== Danio rerio Si:dkey-27b3.2 (si:dkey-27b3.2) ==

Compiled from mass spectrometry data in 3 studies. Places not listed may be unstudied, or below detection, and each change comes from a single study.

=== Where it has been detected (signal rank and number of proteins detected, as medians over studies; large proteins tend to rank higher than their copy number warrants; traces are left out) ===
atrium  no. 1800 of 5300 (1 study)
ventricle  no. 2300 of 5000 (1 study)
embryo  no. 4100 of 7700 (1 study)
larval trunk  no. 4000 of 5700 (1 study)